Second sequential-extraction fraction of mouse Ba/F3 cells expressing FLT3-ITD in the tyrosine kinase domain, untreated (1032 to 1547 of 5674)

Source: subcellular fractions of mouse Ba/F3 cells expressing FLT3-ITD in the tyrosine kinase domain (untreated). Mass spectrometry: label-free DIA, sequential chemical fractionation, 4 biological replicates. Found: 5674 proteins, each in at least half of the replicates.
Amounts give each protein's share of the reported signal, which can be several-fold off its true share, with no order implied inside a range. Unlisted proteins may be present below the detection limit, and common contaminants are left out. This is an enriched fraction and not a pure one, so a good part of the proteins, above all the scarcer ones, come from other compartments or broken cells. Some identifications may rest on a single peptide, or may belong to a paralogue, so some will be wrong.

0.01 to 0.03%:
2010005H15Rik; Aars; Abi1 [Q8CBW3]: annotated in: cytoplasm and nucleus; Abracl [Q4KML4]; Acat1 [Q8QZT1]: annotated in: mitochondrion; Acbd3 [Q8BMP6]: annotated in: Golgi and mitochondrion; Acot7 [Q91V12]: annotated in: cytoplasm and cytosol; Acsl4 [Q9QUJ7]: annotated in: mitochondrion and peroxisome; Actbl2 [Q8BFZ3]: annotated in: cytoplasm and cytoskeleton; Actn1 [Q7TPR4]: annotated in: cytoplasm and cytoskeleton; Adgb [G3UZ78]: annotated in: cell projection and cilium; Adh5 [P28474]: annotated in: cytoplasm; Adnp [Q9Z103]: annotated in: nucleus and chromosome; Aebp2 [Q9Z248]: annotated in: nucleus; Aip [O08915]: annotated in: cytoplasm; Aldh2 [P47738]: annotated in: mitochondrion.
Anapc1 [P53995]; Anapc16 [Q9CPV2]: annotated in: cytoplasm and nucleus; Ap1b1 [O35643]: annotated in: cytoplasmic vesicle and clathrin-coated vesicle membrane; Ap1m1 [P35585]: annotated in: Golgi and cytoplasmic vesicle; Ap2m1 [P84091]: annotated in: cell membrane and membrane; Arfgap3 [Q9D8S3]: annotated in: cytoplasm and Golgi; Arfip1 [G5E8V9]: annotated in: Golgi; Arid3a [Q62431]: annotated in: nucleus and cytoplasm; Arl1 [P61211]: annotated in: Golgi and membrane; Asna1; Atm [Q62388]: annotated in: nucleus and cytoplasmic vesicle; Atp1a1 [Q8VDN2]: annotated in: cell membrane and basolateral cell membrane; Atp6v1a [P50516]: annotated in: cytoplasm and cytosol; Atp6v1e1 [P50518]: annotated in: apical cell membrane and cytoplasmic vesicle; Atp6v1f [Q9D1K2]: annotated in: cytoplasmic vesicle and secretory vesicle; Atr [Q9JKK8]: annotated in: nucleus and chromosome.
Atrx [Q61687]: annotated in: nucleus and chromosome; Aurkb [O70126]: annotated in: nucleus and chromosome; Bap1 [Q99PU7]: annotated in: cytoplasm and nucleus; Brk1 [Q91VR8]: annotated in: cytoplasm and cytoskeleton; Btk [P35991]: annotated in: cytoplasm and cell membrane; Bud23 [Q9CY21]: annotated in: nucleus and nucleoplasm; Bysl [O54825]: annotated in: cytoplasm and nucleus; C1qbp [O35658]: annotated in: mitochondrion and nucleus; Cab39 [Q06138]: annotated in: cytoplasm; Cap1 [P40124]: annotated in: cell membrane; Capns1 [O88456]: annotated in: cytoplasm and cell membrane; Ccar2 [Q8VDP4]: annotated in: nucleus and cytoplasm; Ccdc93 [Q7TQK5]: annotated in: early endosome; Ccnb1 [P24860]: annotated in: cytoplasm and nucleus; Cd2ap [Q9JLQ0]: annotated in: cytoplasm and cytoskeleton; Cd3eap.
Cd47 [Q61735]: annotated in: cell membrane; Cd63 [P41731]: annotated in: cell membrane and lysosome; Cdc23 [Q8BGZ4]; Cdc27 [A2A6Q5]: annotated in: nucleus and cytoplasm; Cdc73 [Q8JZM7]: annotated in: nucleus; Cdca5 [Q9CPY3]: annotated in: nucleus and chromosome; Cdk2 [P97377]: annotated in: cytoplasm and cytoskeleton; Champ1 [Q8K327]: annotated in: nucleus and chromosome; Chmp4b [Q9D8B3]: annotated in: cytoplasm and cytosol; Chtop [Q9CY57]: annotated in: nucleus and nucleolus; Clk3 [O35492]: annotated in: nucleus and cytoplasm; Cnot2 [Q8C5L3]: annotated in: cytoplasm and nucleus; Cnot3 [Q8K0V4]: annotated in: nucleus and cytoplasm; Colgalt1 [Q8K297]: annotated in: endoplasmic reticulum; Commd10 [Q8JZY2]: annotated in: cytoplasm and nucleus; Commd2 [Q8BXC6]: annotated in: cytoplasm.
Commd7 [Q8BG94]: annotated in: cytoplasmic vesicle; Commd8 [Q9CZG3]: annotated in: cytoplasm and nucleus; Commd9 [Q8K2Q0]: annotated in: nucleus and cytoplasmic vesicle; Cops3 [O88543]: annotated in: cytoplasm and nucleus; Cops5 [O35864]: annotated in: cytoplasm and cytosol; Cops6 [O88545]: annotated in: cytoplasm and nucleus; Coro1b [Q9WUM3]: annotated in: cytoplasm and cytoskeleton; Cotl1 [Q9CQI6]: annotated in: cytoplasm and cytoskeleton; Cpsf3 [Q9QXK7]: annotated in: nucleus; Csnk2a2 [O54833]: annotated in: nucleus and cytoplasm; Cstf2t [Q8C7E9]: annotated in: nucleus; Cul3 [Q9JLV5]: annotated in: nucleus and Golgi; Cyfip2 [Q5SQX6]: annotated in: cytoplasm and nucleus; Dbi [P31786]: annotated in: endoplasmic reticulum and Golgi; Dcaf7 [P61963]: annotated in: cytoplasm and nucleus; Dctn4 [Q8CBY8]: annotated in: cytoplasm and cytoskeleton.
Dcun1d5 [Q9CXV9]: annotated in: nucleus and cytoplasm; Dmap1 [Q9JI44]: annotated in: nucleus and cytoplasm; Dnajb1 [Q9QYJ3]: annotated in: cytoplasm and nucleus; Dnajc17 [Q91WT4]: annotated in: cytoplasm and nucleus; Dnm3 [Q8BZ98]: annotated in: cytoplasm and cytoskeleton; Dnttip1 [Q99LB0]: annotated in: nucleus; Dock5 [B2RY04]: annotated in: cytoplasm and cell membrane; Dpysl2 [O08553]: annotated in: cytoplasm and cytosol; Dut [Q9CQ43]: annotated in: nucleus; Dync1i2 [O88487]: annotated in: cytoplasm and cytoskeleton; Dynll1 [P63168]: annotated in: cytoplasm and cytoskeleton; Dynlrb1 [P62627]: annotated in: cytoplasm and cytoskeleton; Ecpas [Q6PDI5]: annotated in: endoplasmic reticulum and endosome; Eea1 [Q8BL66]: annotated in: cytoplasm and early endosome membrane; Eed [Q921E6]: annotated in: nucleus and chromosome; Egln1 [Q91YE3]: annotated in: cytoplasm and nucleus.
Ehd2 [Q8BH64]: annotated in: cell membrane and membrane; Ehmt1 [Q5DW34]: annotated in: nucleus and chromosome; Eif1 [P48024]: annotated in: cytoplasm; Eif4a2 [P10630]; Elf2 [Q9JHC9]: annotated in: nucleus; Eml3 [Q8VC03]: annotated in: cytoplasm and cytoskeleton; Engase [Q8BX80]: annotated in: cytoplasm and cytosol; Ep400 [Q8CHI8]: annotated in: nucleus; Eps15l1 [Q60902]: annotated in: cell membrane and nucleus; Eri1 [Q7TMF2]: annotated in: cytoplasm and nucleus; Erp29 [P57759]: annotated in: endoplasmic reticulum and melanosome; Etv6 [P97360]: annotated in: nucleus; Evi2b [Q8VD58]: annotated in: membrane; Exoc4 [O35382]: annotated in: midbody and midbody ring; Exoc7 [O35250]: annotated in: cytoplasm and cytosol; Exosc8 [Q9D753]: annotated in: cytoplasm and nucleus.
Ezh2 [Q61188]: annotated in: nucleus and chromosome; Fam136a [Q9CR98]; Fam50a [Q9WV03]: annotated in: nucleus; Fam76b [Q80XP8]: annotated in: nucleus; Fasn [P19096]: annotated in: cytoplasm and melanosome; Fh [P97807]: annotated in: mitochondrion and cytoplasm; Flnb [Q80X90]: annotated in: cytoplasm and cell cortex; Fnbp4 [Q6ZQ03]; Fxr1 [Q61584]: annotated in: cytoplasm and cytoplasmic ribonucleoprotein granule; G3bp2 [P97379]: annotated in: cytoplasm and stress granule; Gabpa [Q00422]: annotated in: nucleus; Galk1 [Q9R0N0]; Gars; Gart [Q64737]; Gcc2 [Q8CHG3]: annotated in: cytoplasm and Golgi; Ggh [Q9Z0L8]: annotated in: secreted and extracellular space.
Glud1 [P26443]: annotated in: mitochondrion and endoplasmic reticulum; Gm49416; Gmip [Q6PGG2]; Gnb2 [P62880]: annotated in: cytoplasm and perinuclear region; Gnl3 [Q8CI11]: annotated in: nucleus and nucleolus; Grwd1 [Q810D6]: annotated in: nucleus and nucleolus; Gtf2b [P62915]: annotated in: nucleus and chromosome; Gtf2e1 [Q9D0D5]: annotated in: nucleus; Gtf3c1 [Q8K284]: annotated in: nucleus; Gtf3c4 [Q8BMQ2]: annotated in: nucleus; Gtpbp4 [Q99ME9]: annotated in: nucleus and nucleolus; Haus7 [Q8BKT8]: annotated in: cytoplasm and cytoskeleton; Hcls1 [P49710]: annotated in: mitochondrion; Hdac6 [Q9Z2V5]: annotated in: cytoplasm and cytoskeleton; Heatr1; Hirip3 [Q8BLH7]: annotated in: nucleus.
Hmmr [Q00547]: annotated in: cell surface and cytoplasm; Hp1bp3 [Q3TEA8]: annotated in: nucleus and chromosome; Hsd17b10 [O08756]: annotated in: mitochondrion; Hsph1 [Q61699]: annotated in: cytoplasm and nucleus; Htatsf1 [Q8BGC0]: annotated in: nucleus and chromosome; Hypk [Q9CR41]: annotated in: nucleus and cytoplasm; Idh3a [Q9D6R2]: annotated in: mitochondrion; Ifitm3 [Q9CQW9]: annotated in: cell membrane and late endosome membrane; Ints10 [Q8K2A7]: annotated in: nucleus; Ints12 [Q9D168]: annotated in: nucleus; Ints2 [Q80UK8]: annotated in: nucleus and cytoplasm; Ints4 [Q8CIM8]: annotated in: nucleus and cytoplasm; Ints7 [Q7TQK1]: annotated in: nucleus and chromosome; Ints8 [Q80V86]: annotated in: nucleus and chromosome; Ipo5 [Q8BKC5]: annotated in: cytoplasm and nucleus; Ipo7 [Q9EPL8]: annotated in: cytoplasm and nucleus.
Irf3 [P70671]: annotated in: cytoplasm and nucleus; Junb [P09450]: annotated in: nucleus; Jund [P15066]: annotated in: nucleus; Kars; Kcnab2 [P62482]: annotated in: cytoplasm and membrane; Kdm3a [Q6PCM1]: annotated in: cytoplasm and nucleus; Kif16b [B1AVY7]: annotated in: cytoplasm and cytoskeleton; Kif23 [E9Q5G3]: annotated in: nucleus and cytoplasm; Kifc1 [Q9QWT9]: annotated in: nucleus and cytoplasm; Kifc5b; Kin [Q8K339]: annotated in: nucleus and cytoplasm; Klhdc4 [Q921I2]; Kpna1 [Q60960]: annotated in: cytoplasm and nucleus; Lamp2 [P17047]: annotated in: lysosome and endosome membrane; Larp1 [Q6ZQ58]: annotated in: cytoplasm and cytoplasmic granule; Llph [Q9D945]: annotated in: nucleus and nucleolus.
Lman1 [Q9D0F3]: annotated in: endoplasmic reticulum and Golgi; Lman2 [Q9DBH5]: annotated in: Golgi; Lmna [P48678]: annotated in: nucleus and nucleoplasm; Lrch3 [Q8BVU0]: annotated in: cytoplasm; Lrrc59 [Q922Q8]: annotated in: microsome membrane and endoplasmic reticulum; LRWD1 [Q8BUI3]: annotated in: nucleus and chromosome; Lsg1 [Q3UM18]: annotated in: cytoplasm and endoplasmic reticulum; Mad1l1 [Q9WTX8]: annotated in: nucleus and chromosome; Mad2l1 [Q9Z1B5]: annotated in: nucleus and chromosome; Maip1 [Q8BHE8]: annotated in: mitochondrion; Map1s [Q8C052]: annotated in: nucleus and cytoplasm; Map2k1 [P31938]: annotated in: cytoplasm and cytoskeleton; Mapk15 [Q80Y86]: annotated in: cytoplasm and cytoskeleton; Mapkbp1 [Q6NS57]: annotated in: cytoplasm and nucleus; Mars; Mat2a [Q3THS6].
Mbnl1 [Q9JKP5]: annotated in: nucleus and cytoplasm; Mcm4 [P49717]: annotated in: nucleus and chromosome; Mcm6 [P97311]: annotated in: nucleus and chromosome; Mcrip1 [Q3UGS4]: annotated in: nucleus and cytoplasm; Mdn1; Med10 [Q9CXU0]: annotated in: nucleus; Med23 [Q80YQ2]: annotated in: nucleus; Med4 [Q9CQA5]: annotated in: nucleus; Mesd [Q9ERE7]: annotated in: endoplasmic reticulum; Metap1 [Q8BP48]: annotated in: cytoplasm; Mettl3 [Q8C3P7]: annotated in: nucleus and cytoplasm; Mgmt [P26187]: annotated in: nucleus; Mki67 [E9PVX6]: annotated in: chromosome and nucleus; Mnd1 [Q8K396]: annotated in: nucleus; Mpg [Q04841]: annotated in: cytoplasm and mitochondrion; Mpp6.
Mrpl12 [Q9DB15]: annotated in: mitochondrion; Mrpl24 [Q9CQ06]: annotated in: mitochondrion; Mrps18a [Q99N85]: annotated in: mitochondrion; Msh3 [P13705]; Msi2 [Q920Q6]: annotated in: cytoplasm; Myef2 [Q8C854]: annotated in: nucleus; Myh14 [Q6URW6]; Naa20 [P61600]: annotated in: cytoplasm and nucleus; Naa25 [Q8BWZ3]: annotated in: cytoplasm; Nap1l4 [Q78ZA7]: annotated in: nucleus and cytoplasm; Nbn [Q9R207]: annotated in: nucleus and chromosome; Ncapg2 [Q6DFV1]: annotated in: nucleus; Ncaph2 [Q8BSP2]: annotated in: nucleus; Ncor1 [Q60974]: annotated in: nucleus; Ncor2 [Q9WU42]: annotated in: nucleus; Ndrg1 [Q62433]: annotated in: cytoplasm and cytosol.
Nedd4 [P46935]: annotated in: cytoplasm and nucleus; Nedd8 [P29595]: annotated in: nucleus; Nelfb [Q8C4Y3]: annotated in: nucleus; Nelfcd [Q922L6]: annotated in: nucleus; Nelfe [P19426]: annotated in: nucleus and chromosome; Nfil3 [O08750]: annotated in: nucleus; Nfya [P23708]: annotated in: nucleus; Nop16 [Q9CPT5]: annotated in: nucleus and nucleolus; Nop2 [Q922K7]: annotated in: nucleus and nucleolus; Nr2c2 [P49117]: annotated in: nucleus; Nsmce2 [Q91VT1]: annotated in: nucleus and chromosome; Nt5c3a [Q9D020]: annotated in: cytoplasm; Nudt5 [Q9JKX6]: annotated in: nucleus; Nusap1 [Q9ERH4]: annotated in: cytoplasm and nucleus; Oard1 [Q8R5F3]: annotated in: nucleus and nucleoplasm; Orc4 [O88708]: annotated in: nucleus.
Orc5 [Q9WUV0]: annotated in: nucleus and chromosome; Orc6 [Q9WUJ8]: annotated in: nucleus; Oxsr1 [Q6P9R2]: annotated in: cytoplasm; P4ha1 [Q60715]: annotated in: endoplasmic reticulum; Pabpn1 [Q8CCS6]: annotated in: cytoplasm and nucleus; Pcf11 [G3X9Z4]: annotated in: nucleus; Pclaf [Q9CQX4]: annotated in: nucleus and cytoplasm; Pdlim7 [Q3TJD7]: annotated in: cytoplasm and cytoskeleton; Pelp1 [Q9DBD5]: annotated in: nucleus and nucleolus; Pfdn1 [Q9CWM4]; Pfdn2 [O70591]: annotated in: nucleus and cytoplasm; Pfdn6 [Q03958]; Pgls [Q9CQ60]: annotated in: cytoplasm; Pgm1 [Q9D0F9]: annotated in: cytoplasm; Phf8 [Q80TJ7]: annotated in: nucleus and nucleolus; Plaa [P27612]: annotated in: nucleus and cytoplasm.
Plcb2 [A3KGF7]; Pml [Q60953]: annotated in: nucleus and nucleoplasm; Poglut1 [Q8BYB9]: annotated in: endoplasmic reticulum; Polb [Q8K409]: annotated in: nucleus and cytoplasm; Pold2 [O35654]: annotated in: nucleus; Pold3 [Q9EQ28]: annotated in: cytoplasm and nucleus; Pole [Q9WVF7]: annotated in: nucleus; Polr1b [P70700]: annotated in: nucleus and nucleolus; Polr2c [P97760]: annotated in: nucleus; Polr2h [Q923G2]: annotated in: nucleus and nucleolus; Polr2l [P62876]: annotated in: nucleus and nucleolus; Pou2f1 [P25425]: annotated in: nucleus; Ppig [A2AR02]: annotated in: nucleus; Ppip5k2 [Q6ZQB6]: annotated in: cytoplasm and cytosol; Ppp1cb [P62141]: annotated in: cytoplasm and nucleus; Ppp1r12a [Q9DBR7]: annotated in: cytoplasm and cytoskeleton.
Ppp2ca [P63330]: annotated in: cytoplasm and nucleus; Ppp3ca [P63328]: annotated in: cytoplasm and cell membrane; Ppp3r1 [Q63810]: annotated in: cytoplasm and cytosol; Ppwd1 [Q8CEC6]: annotated in: nucleus; Prcc; Prcd [Q00LT2]: annotated in: cell projection and cilium; Prrc1 [Q3UPH1]: annotated in: Golgi and cytoplasm; Prrc2a [Q7TSC1]: annotated in: cytoplasm and nucleus; Psma2 [P49722]: annotated in: cytoplasm and nucleus; Psmb4 [P99026]: annotated in: cytoplasm and nucleus; Psmb6 [Q60692]: annotated in: cytoplasm and nucleus; Psmc1 [P62192]: annotated in: cytoplasm and nucleus; Psmc3ip [O35047]: annotated in: nucleus; Psmc5 [P62196]: annotated in: cytoplasm and nucleus; Psmd11 [Q8BG32]; Psmd7 [P26516].
Ptpn11 [P35235]: annotated in: cytoplasm; Ptpn18 [Q61152]: annotated in: nucleus and cytoplasm; Ptprc [P06800]: annotated in: cell membrane and membrane raft; Purb [O35295]: annotated in: nucleus; Rab14 [Q91V41]: annotated in: recycling endosome and early endosome membrane; Rab1b [Q9D1G1]: annotated in: cytoplasm and membrane; Rab35 [Q6PHN9]: annotated in: cell membrane and membrane; Rab6a [P35279]: annotated in: Golgi and cytoplasmic vesicle; Rabl3 [Q9D4V7]; Racgap1 [Q9WVM1]: annotated in: nucleus and cytoplasm; Rap1b [Q99JI6]: annotated in: cell membrane and cytoplasm; Rars; Rbm33 [Q9CXK9]: annotated in: nucleus and cytoplasm; Rbm6; Rbm8a [Q9CWZ3]: annotated in: nucleus and cytoplasm; Recql [Q9Z129]: annotated in: nucleus.
Rfx5 [Q9JL61]: annotated in: nucleus; Rhox5 [P52651]: annotated in: nucleus; Rif1 [Q6PR54]: annotated in: nucleus and chromosome; Ring1 [O35730]: annotated in: nucleus; Riox2 [Q8CD15]: annotated in: nucleus and nucleolus; Rngtt [O55236]: annotated in: nucleus; Rpa2 [Q62193]: annotated in: nucleus and pml body; Rpl37a [P61514]: annotated in: cytoplasm; Rprd1a [Q8VDS4]: annotated in: nucleus; Rrbp1 [Q99PL5]: annotated in: endoplasmic reticulum; Rsbn1l; Rsrc2 [A2RTL5]; Rtn4 [Q99P72]: annotated in: endoplasmic reticulum and cell membrane; S100a11 [P50543]: annotated in: cytoplasm and nucleus; S100a4 [P07091]: annotated in: secreted and nucleus; S100a6 [P14069]: annotated in: nucleus and cytoplasm.
Safb [D3YXK2]: annotated in: nucleus; Scaf11; Scaf8 [Q6DID3]: annotated in: nucleus; Sec24b; Setd1a [E9PYH6]: annotated in: nucleus and chromosome; Sh3bgrl [Q9JJU8]: annotated in: cytoplasm and cytosol; Sh3bp1 [P55194]: annotated in: cell projection and cell junction; Sh3gl1 [Q62419]: annotated in: cytoplasm and early endosome membrane; Sh3kbp1 [Q8R550]: annotated in: cytoplasm and cytoskeleton; Shoc2 [O88520]: annotated in: cytoplasm and nucleus; Sin3a [Q60520]: annotated in: nucleus and nucleolus; Sipa1 [P46062]: annotated in: nucleus and cytoplasm; Sipa1l1 [Q8C0T5]: annotated in: cytoplasm and cytoskeleton; Slc2a1 [P17809]: annotated in: cell membrane and photoreceptor inner segment; Slc3a2 [P10852]: annotated in: apical cell membrane and cell membrane; Slc4a1ap.
Smap1 [Q91VZ6]: annotated in: cell membrane; Smarca2 [Q6DIC0]: annotated in: nucleus; Smarcd1 [Q61466]: annotated in: nucleus; Snx1 [Q9WV80]: annotated in: endosome membrane and Golgi; Snx27 [Q3UHD6]: annotated in: early endosome membrane and cytoplasm; Snx6 [Q6P8X1]: annotated in: early endosome membrane and cytoplasmic vesicle; Spast [Q9QYY8]: annotated in: membrane and endoplasmic reticulum; Spi1 [P17433]: annotated in: nucleus; Spin1 [Q61142]: annotated in: nucleus and cytoplasm; Spindoc [Q05AH6]: annotated in: nucleus and chromosome; Spp1 [P10923]: annotated in: secreted; Srsf4 [Q8VE97]: annotated in: nucleus; Stag1 [Q9D3E6]: annotated in: nucleus and chromosome; Svil [Q8K4L3]: annotated in: cell membrane and cytoplasm; Tal1 [P22091]: annotated in: nucleus; Tbl1x [Q9QXE7]: annotated in: nucleus.
Tec [P24604]: annotated in: cytoplasm and cell membrane; Tex30 [Q3TUU5]; Tfam [P40630]: annotated in: mitochondrion and nucleus; Tfip11 [Q9ERA6]: annotated in: cytoplasm and nucleus; Thoc7 [Q7TMY4]: annotated in: cytoplasm and nucleus; Tmed9 [Q99KF1]: annotated in: endoplasmic reticulum and Golgi; Tnfaip8 [Q921Z5]: annotated in: cytoplasm; Tnpo1 [Q8BFY9]: annotated in: cytoplasm and nucleus; Tomm34 [Q9CYG7]: annotated in: cytoplasm and mitochondrion; Topbp1 [Q6ZQF0]: annotated in: nucleus and chromosome; Tox4 [Q8BU11]: annotated in: nucleus and chromosome; Trappc3 [O55013]: annotated in: Golgi and endoplasmic reticulum; Trim25 [Q61510]: annotated in: cytoplasm and stress granule; Trim33 [Q99PP7]: annotated in: nucleus; Trim9 [Q8C7M3]: annotated in: cytoplasm and cell projection; Trrap [Q80YV3]: annotated in: nucleus.
Tsr1 [Q5SWD9]: annotated in: nucleus and nucleolus; Tssc4 [Q9JHE7]: annotated in: nucleus and cytoplasm; Tubb6 [Q922F4]: annotated in: cytoplasm and cytoskeleton; Tufm [Q8BFR5]: annotated in: mitochondrion; Twistnb; Ube2d2 [P62838]; Ube2k [P61087]: annotated in: cytoplasm; Uchl5 [Q9WUP7]: annotated in: cytoplasm and nucleus; Ufc1 [Q9CR09]; Usp10 [P52479]: annotated in: cytoplasm and nucleus; Usp48 [Q3V0C5]: annotated in: cytoplasm and nucleus; Usp7 [Q6A4J8]: annotated in: nucleus and cytoplasm; Uspl1 [Q3ULM6]: annotated in: nucleus and cajal body; Vamp8 [O70404]: annotated in: lysosome and late endosome membrane; Vezf1; Vps35l [Q8BWQ6]: annotated in: membrane and endosome.
Vps36 [Q91XD6]: annotated in: cytoplasm and endosome; Vps52 [Q8C754]: annotated in: Golgi and endosome membrane; Vrk3 [Q8K3G5]: annotated in: nucleus and cytoplasm; Wac [Q924H7]: annotated in: nucleus; Washc1 [Q8VDD8]: annotated in: early endosome membrane and recycling endosome membrane; Washc3 [Q9CR27]: annotated in: early endosome; Washc5 [Q8C2E7]: annotated in: cytoplasm and cytosol; Wbp4 [Q61048]: annotated in: nucleus; Wdr33 [Q8K4P0]: annotated in: nucleus; Wdr48 [Q8BH57]: annotated in: nucleus and cytoplasm; Xpo4 [Q9ESJ0]: annotated in: cytoplasm and nucleus; Xrcc1 [Q60596]: annotated in: nucleus and chromosome; Xrcc6 [P23475]: annotated in: nucleus and chromosome; Yeats2 [Q3TUF7]: annotated in: nucleus; Ylpm1 [Q9R0I7]: annotated in: nucleus; Ythdf1 [P59326]: annotated in: cytoplasm and p-body.
Ythdf3 [Q8BYK6]: annotated in: cytoplasm and cytosol; Zc3h18 [Q0P678]: annotated in: nucleus; Zc3hav1 [Q3UPF5]: annotated in: cytoplasm and nucleus; Zhx2 [Q8C0C0]: annotated in: nucleus; Zmat2 [Q9CPW7]: annotated in: nucleus; Znf207 [Q9JMD0]: annotated in: nucleus and chromosome; Znf593 [Q9DB42]: annotated in: nucleus and nucleolus; Znf830 [Q8R1N0]: annotated in: nucleus and chromosome.

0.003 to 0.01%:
Actr1b [Q8R5C5]: annotated in: cytoplasm and cytoskeleton; Adss; Akr1b1 [P45376]: annotated in: cytoplasm; Anapc4 [Q91W96]: annotated in: nucleus; Ap2a1 [P17426]: annotated in: cell membrane and membrane; Aprt [P08030]: annotated in: cytoplasm; Arhgap10 [Q6Y5D8]: annotated in: cytoplasm and perinuclear region; Atxn10 [P28658]: annotated in: cytoplasm and perinuclear region; Babam2 [Q8K3W0]: annotated in: cytoplasm and nucleus; Baiap2 [Q8BKX1]: annotated in: cytoplasm and membrane; Bccip [Q9CWI3]: annotated in: nucleus and cytoplasm; Bod1l [E9Q6J5]: annotated in: chromosome.
Btaf1; Cast [P51125]; Ccdc134 [Q8C7V8]: annotated in: endoplasmic reticulum and secreted; Cdc16 [Q8R349]; Ces2g; Chmp1a [Q921W0]: annotated in: cytoplasm and endosome membrane; Clasp2 [Q8BRT1]: annotated in: cytoplasm and cytoskeleton; Cnot10 [Q8BH15]: annotated in: cytoplasm and nucleus; Commd4 [Q9CQ02]: annotated in: cytoplasm and nucleus; Csnk1a1 [Q8BK63]: annotated in: cytoplasm and cytoskeleton; Ctr9 [Q62018]: annotated in: nucleus; Dctn3 [Q9Z0Y1]: annotated in: cytoplasm and cytoskeleton.
Diaph3 [Q9Z207]: annotated in: cytoplasm and nucleus; Dnajb11 [Q99KV1]: annotated in: endoplasmic reticulum; Dnajc3 [Q91YW3]: annotated in: endoplasmic reticulum; Eif2d [Q61211]: annotated in: cytoplasm; Ell [O08856]: annotated in: nucleus and cajal body; Eloc [P83940]: annotated in: nucleus; Ercc2 [O08811]: annotated in: nucleus and cytoplasm; Erp44 [Q9D1Q6]: annotated in: endoplasmic reticulum; Esd [Q9R0P3]: annotated in: cytoplasm and cytoplasmic vesicle; Etfa [Q99LC5]: annotated in: mitochondrion; Exosc10 [P56960]: annotated in: cytoplasm and nucleus; Gak [Q99KY4]: annotated in: cytoplasm and perinuclear region.
Gfod1 [Q3UHD2]: annotated in: secreted; Glrx [Q9QUH0]: annotated in: cytoplasm; Hip1 [Q8VD75]: annotated in: cytoplasm and nucleus; Ikzf2 [P81183]: annotated in: nucleus; Ints14 [Q8R3P6]: annotated in: nucleus; Ints6 [Q6PCM2]: annotated in: nucleus and chromosome; Ints9 [Q8K114]: annotated in: nucleus and cytoplasm; Irf2bp1 [Q8R3Y8]: annotated in: nucleus; Kdm4a [Q8BW72]: annotated in: nucleus; Kdm4c [Q8VCD7]: annotated in: nucleus; Kdm6a [O70546]: annotated in: nucleus; Khnyn [Q80U38].
Kif20b [Q80WE4]: annotated in: nucleus and cytoplasm; Lrrc40 [Q9CRC8]; Mbip [Q99LQ1]: annotated in: nucleus and cytoplasm; Med13 [Q5SWW4]: annotated in: nucleus; Med17 [Q8VCD5]: annotated in: nucleus; Med27 [Q9DB40]: annotated in: nucleus; Med28 [Q920D3]: annotated in: nucleus and cytoplasm; Med30 [Q9CQI9]: annotated in: nucleus; Myo1b [P46735]; Nasp [Q99MD9]: annotated in: cytoplasm and nucleus; Nfatc2 [Q60591]: annotated in: cytoplasm and nucleus; Nmd3 [Q99L48]: annotated in: cytoplasm and nucleus.
Nosip [Q9D6T0]: annotated in: cytoplasm and nucleus; Ntmt1 [Q8R2U4]: annotated in: nucleus; Ola1 [Q9CZ30]: annotated in: cytoplasm and nucleus; Orc3 [Q9JK30]: annotated in: nucleus and chromosome; Paxbp1 [P58501]: annotated in: nucleus; Pcdhb3; Pdcd6ip [Q9WU78]: annotated in: cytoplasm and cytosol; Pdlim5 [Q8CI51]: annotated in: postsynaptic density and presynapse; Pld3 [O35405]: annotated in: endoplasmic reticulum and lysosome; Prpf18 [Q8BM39]: annotated in: nucleus; Prpf4b; Psmb3 [Q9R1P1]: annotated in: cytoplasm and nucleus.
Psmb7 [P70195]: annotated in: cytoplasm and nucleus; Psmc6 [P62334]: annotated in: cytoplasm and nucleus; Psme3 [P61290]: annotated in: nucleus and cytoplasm; Ptk2b [Q9QVP9]: annotated in: cytoplasm and perinuclear region; Ptpa [P58389]: annotated in: cytoplasm and nucleus; Qars; Qdpr [Q8BVI4]; Rab10 [P61027]: annotated in: cytoplasmic vesicle membrane and Golgi; Rbm22 [Q8BHS3]: annotated in: nucleus and cytoplasm; Rbpms2 [Q8VC52]: annotated in: cytoplasm and nucleus; Rhog [P84096]: annotated in: cell membrane; Rock2 [P70336]: annotated in: cytoplasm and cell membrane.
Rrp1 [P56183]: annotated in: nucleus and nucleolus; Rrp9 [Q91WM3]: annotated in: nucleus and nucleolus; Rtn3 [Q9ES97]: annotated in: endoplasmic reticulum and Golgi; Safb2 [Q80YR5]: annotated in: cytoplasm and nucleus; Smad4 [P97471]: annotated in: cytoplasm and nucleus; Snap23 [O09044]: annotated in: cell membrane and synapse; Sp1 [O89090]: annotated in: nucleus and cytoplasm; Specc1l [Q2KN98]: annotated in: cytoplasm and cytoskeleton; Stxbp1 [O08599]: annotated in: cytoplasm and cytosol; Suz12 [Q80U70]: annotated in: nucleus and chromosome; Syt4 [P40749]: annotated in: cytoplasmic vesicle and secretory vesicle; Tacc3 [Q9JJ11]: annotated in: cytoplasm and cytoskeleton.
Taf4; Thoc3 [Q8VE80]: annotated in: nucleus; Toe1 [Q9D2E2]: annotated in: nucleus and nucleolus; Trmt2a [Q8BNV1]: annotated in: cytoplasm and cytosol; Ttn [A2ASS6]: annotated in: cytoplasm and nucleus; Txndc12 [Q9CQU0]: annotated in: endoplasmic reticulum; Ube2s [Q921J4]; Ubfd1 [Q78JW9]; Washc4 [Q3UMB9]: annotated in: early endosome; Wtap [Q9ER69]: annotated in: nucleus and nucleoplasm; Zc3h13 [E9Q784]: annotated in: nucleus and nucleoplasm; Zcchc8 [Q9CYA6]: annotated in: nucleus and nucleoplasm.